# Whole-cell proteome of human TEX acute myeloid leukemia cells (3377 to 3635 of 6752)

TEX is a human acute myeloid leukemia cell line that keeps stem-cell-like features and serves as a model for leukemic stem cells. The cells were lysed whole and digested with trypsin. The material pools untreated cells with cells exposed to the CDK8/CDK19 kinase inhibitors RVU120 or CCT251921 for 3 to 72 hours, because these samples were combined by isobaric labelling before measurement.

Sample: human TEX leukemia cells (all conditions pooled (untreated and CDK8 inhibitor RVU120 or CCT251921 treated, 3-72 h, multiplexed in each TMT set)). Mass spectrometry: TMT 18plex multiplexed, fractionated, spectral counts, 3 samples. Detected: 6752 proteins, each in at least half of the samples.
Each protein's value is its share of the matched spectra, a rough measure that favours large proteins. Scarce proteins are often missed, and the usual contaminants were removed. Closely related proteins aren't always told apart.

3377. SRSF4; 73 ppm
3378. VAPB; 73 ppm
3379. PPP2R1B; 73 ppm
3380. TMEM209; 73 ppm
3381. GET4; 73 ppm
3382. HSH2D; 73 ppm
3383. CMSS1; 73 ppm
3384. HMG20B; 73 ppm
3385. POLB; 73 ppm
3386. MTHFS; 73 ppm
3387. C11orf98; 73 ppm
3388. RRAS2; 73 ppm
3389. LAPTM5; 73 ppm
3390. PPP1R12C; 73 ppm
3391. DNTTIP1; 73 ppm
3392. TMA16; 73 ppm
3393. FAF2; 73 ppm
3394. CBX8; 73 ppm
3395. LIPA; 73 ppm
3396. RICTOR; 73 ppm
3397. ZNF654; 73 ppm
3398. GPALPP1; 73 ppm
3399. LSM4; 73 ppm
3400. H6PD; 73 ppm
3401. COA4; 73 ppm
3402. DYNLL2; 73 ppm
3403. DROSHA; 73 ppm
3404. MOB3A; 73 ppm
3405. NME7; 73 ppm
3406. POLR2L; 73 ppm
3407. WDR62; 73 ppm
3408. DHX35; 73 ppm
3409. PRKAR1B; 73 ppm
3410. OARD1; 73 ppm
3411. BRCC3; 73 ppm
3412. RAP1GAP2; 73 ppm
3413. SELENOH; 73 ppm
3414. PHKG2; 73 ppm
3415. WDR6; 73 ppm
3416. RAB38/RAB32; 73 ppm
3417. CCNB1; 73 ppm
3418. SNAPC4; 73 ppm
3419. THUMPD3; 73 ppm
3420. INTS8; 73 ppm
3421. PI4K2A; 73 ppm
3422. NAGLU; 73 ppm
3423. THEM6; 73 ppm
3424. IRF3; 73 ppm
3425. SEPSECS; 73 ppm
3426. MRPL20; 73 ppm
3427. BORCS6; 73 ppm
3428. MRPS10; 73 ppm
3429. IFT27; 73 ppm
3430. AUP1; 73 ppm
3431. CASP1; 73 ppm
3432. ARF6; 73 ppm
3433. TIGAR; 73 ppm
3434. HMBS; 73 ppm
3435. IFI35; 73 ppm
3436. SACS; 73 ppm
3437. SPR; 73 ppm
3438. BACC1; 73 ppm
3439. SKAP2; 73 ppm
3440. CCDC134; 73 ppm
3441. PHF6; 73 ppm
3442. MAP4K2; 73 ppm
3443. MRPS23; 73 ppm
3444. FMR1; 73 ppm
3445. NUDT16; 73 ppm
3446. ABHD17B; 73 ppm
3447. USP25; 73 ppm
3448. SAMD1; 73 ppm
3449. SNRPE; 73 ppm
3450. NDUFA4; 73 ppm
3451. NUDT1; 73 ppm
3452. TRIP13; 73 ppm
3453. PELO; 73 ppm
3454. PIK3R2; 73 ppm
3455. ANO6; 70 ppm
3456. PLEKHA2; 70 ppm
3457. SLC25A18/SLC25A22; 70 ppm
3458. HECTD4; 70 ppm
3459. NUDT4B/NUDT10/NUDT11; 70 ppm
3460. PUM2; 70 ppm
3461. H3-3A; 70 ppm
3462. EXOSC8; 70 ppm
3463. EARS2; 70 ppm
3464. PLA2G15; 70 ppm
3465. LRRC57; 70 ppm
3466. UBQLN2; 70 ppm
3467. KDM4A; 70 ppm
3468. MED27; 70 ppm
3469. TRO/MAGED2; 70 ppm
3470. TRIOBP; 70 ppm
3471. SF3B6; 70 ppm
3472. NUSAP1; 70 ppm
3473. CSNK1G2; 70 ppm
3474. BECN1; 70 ppm
3475. DSTN; 70 ppm
3476. ARL8B; 70 ppm
3477. PLXNA4; 70 ppm
3478. RDH11/RDH12; 70 ppm
3479. INPP5F; 70 ppm
3480. TXNIP; 70 ppm
3481. GNB1L; 70 ppm
3482. DNPH1; 70 ppm
3483. MGA; 70 ppm
3484. MKNK1; 70 ppm
3485. HAGH; 70 ppm
3486. SLC35B2; 70 ppm
3487. NOTCH2NLB/NOTCH2NLC/NOTCH2/…; 70 ppm
3488. NFRKB; 70 ppm
3489. PACS1; 70 ppm
3490. OSTF1; 70 ppm
3491. ABI3; 70 ppm
3492. ATG3; 70 ppm
3493. ZNF138/ZNF761; 70 ppm
3494. TSC2; 70 ppm
3495. LZTFL1; 70 ppm
3496. PCBD1; 70 ppm
3497. ARID4B; 70 ppm
3498. HEATR6; 70 ppm
3499. NRROS; 70 ppm
3500. HAUS1; 70 ppm
3501. CD33; 70 ppm
3502. LNPK; 70 ppm
3503. ECI1; 70 ppm
3504. MIS12; 70 ppm
3505. DPM1; 70 ppm
3506. GHDC; 70 ppm
3507. BABAM2; 70 ppm
3508. HLA-DPB1; 70 ppm
3509. ECD; 70 ppm
3510. AAGAB; 70 ppm
3511. BRD8; 70 ppm
3512. TAF4; 70 ppm
3513. MRPL27; 70 ppm
3514. MAP7; 70 ppm
3515. NDUFS4; 70 ppm
3516. COG6; 70 ppm
3517. UBLCP1; 70 ppm
3518. KIAA0930; 70 ppm
3519. BAG2; 70 ppm
3520. GNB4; 70 ppm
3521. NOP10; 70 ppm
3522. TRIM5; 70 ppm
3523. UACA; 70 ppm
3524. TGFBR2; 70 ppm
3525. BNIP1; 70 ppm
3526. FAHD1; 70 ppm
3527. CBR4; 70 ppm
3528. ITGAM; 70 ppm
3529. APTX; 70 ppm
3530. ZNF217/ZNF516; 70 ppm
3531. SASS6; 70 ppm
3532. CALCOCO1; 68 ppm
3533. SPN; 68 ppm
3534. INPP5A; 68 ppm
3535. NLRC3; 68 ppm
3536. SNRK; 68 ppm
3537. CHMP7; 68 ppm
3538. DDB2; 68 ppm
3539. NCAPH2; 68 ppm
3540. ATXN2; 68 ppm
3541. ATF7IP; 68 ppm
3542. RPLP1; 68 ppm
3543. RALB; 68 ppm
3544. PPP4R3B; 68 ppm
3545. MAK16; 68 ppm
3546. GMFB; 68 ppm
3547. GLRX5; 68 ppm
3548. DCAKD; 68 ppm
3549. MYL4; 68 ppm
3550. YTHDC1; 68 ppm
3551. CYBA; 68 ppm
3552. TAF6L; 68 ppm
3553. CHKB; 68 ppm
3554. NDUFAF4; 68 ppm
3555. EHHADH; 68 ppm
3556. FHIT; 68 ppm
3557. ATP6AP1; 68 ppm
3558. ARHGAP10; 68 ppm
3559. MRPS33; 68 ppm
3560. ENOSF1; 68 ppm
3561. WDTC1; 68 ppm
3562. LSM2; 68 ppm
3563. IBA57; 68 ppm
3564. CDC27; 68 ppm
3565. GEMIN2; 68 ppm
3566. CAMK1/CAMK1D; 68 ppm
3567. ERGIC3; 68 ppm
3568. C11orf54; 68 ppm
3569. LPCAT1; 68 ppm
3570. RBPJ/RBPJL; 68 ppm
3571. MEN1; 68 ppm
3572. GINS1; 68 ppm
3573. MLC1; 68 ppm
3574. PLD1; 68 ppm
3575. GALNT3/GALNT6; 68 ppm
3576. ARIH2; 68 ppm
3577. PPP3R1; 68 ppm
3578. GLRX; 68 ppm
3579. CDK19; 68 ppm
3580. SRA1; 68 ppm
3581. RAB8B; 68 ppm
3582. TOMM6; 68 ppm
3583. EMC3; 68 ppm
3584. GSK3A; 68 ppm
3585. MGME1; 68 ppm
3586. ATXN3/ATXN3L; 68 ppm
3587. AAMDC; 68 ppm
3588. SETD1A; 68 ppm
3589. CREBBP; 68 ppm
3590. ASF1B; 68 ppm
3591. TBC1D22A; 68 ppm
3592. CPPED1; 68 ppm
3593. EPN3/EPN1; 68 ppm
3594. SLC44A2; 68 ppm
3595. PWP1; 68 ppm
3596. MRPL49; 68 ppm
3597. GOLPH3; 68 ppm
3598. CENPB; 68 ppm
3599. RANBP10; 68 ppm
3600. TRIP10; 65 ppm
3601. PTRHD1; 65 ppm
3602. TBC1D24; 65 ppm
3603. SENP3; 65 ppm
3604. MAPK3; 65 ppm
3605. FAM20B; 65 ppm
3606. NAAA; 65 ppm
3607. BOLA2; 65 ppm
3608. PANK1; 65 ppm
3609. GALT; 65 ppm
3610. POU2F2/POU2F1/POU2F3; 65 ppm
3611. GSTZ1; 65 ppm
3612. TNKS1BP1; 65 ppm
3613. ZNF280C; 65 ppm
3614. MMAB; 65 ppm
3615. ACBD6; 65 ppm
3616. SCPEP1; 65 ppm
3617. PIP4P1; 65 ppm
3618. PITHD1; 65 ppm
3619. IDUA; 65 ppm
3620. MED10; 65 ppm
3621. GSE1; 65 ppm
3622. NOA1; 65 ppm
3623. NDUFAF7; 65 ppm
3624. DCTN6; 65 ppm
3625. TSC22D4; 65 ppm
3626. MKRN2; 65 ppm
3627. PCTP; 65 ppm
3628. GSDMD; 65 ppm
3629. CARMIL2; 65 ppm
3630. CHPF2; 65 ppm
3631. CARD8; 65 ppm
3632. SSU72; 65 ppm
3633. NUDCD2; 65 ppm
3634. PLGRKT; 65 ppm
3635. ITPA; 65 ppm